## calcium-dependent protein kinase CDPK2A (TGGT1_206590), Toxoplasma gondii

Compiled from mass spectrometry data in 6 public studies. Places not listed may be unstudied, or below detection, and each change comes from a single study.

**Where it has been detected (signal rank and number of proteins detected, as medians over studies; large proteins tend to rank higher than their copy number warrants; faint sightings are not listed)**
* tachyzoites: #480 of 4400 (3 studies, 420 to 500)
* cultured cells: #440 of 2600 (1 study)

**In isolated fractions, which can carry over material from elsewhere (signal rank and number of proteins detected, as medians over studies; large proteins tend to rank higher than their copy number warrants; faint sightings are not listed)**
* tachyzoites, vesicle-depleted supernatant: #120 of 510 (1 study)

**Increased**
* iron depletion (deferoxamine) vs control, in Toxoplasma gondii GT1 tachyzoites purified from infected human foreskin fibroblast cultures: 1.5-fold (n=3)

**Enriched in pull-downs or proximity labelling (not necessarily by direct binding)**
* SDHB-HA pull-down vs QCR2-HA pull-down, in anti-HA immunoprecipitations from Toxoplasma gondii tachyzoites: 3.3-fold (n=4)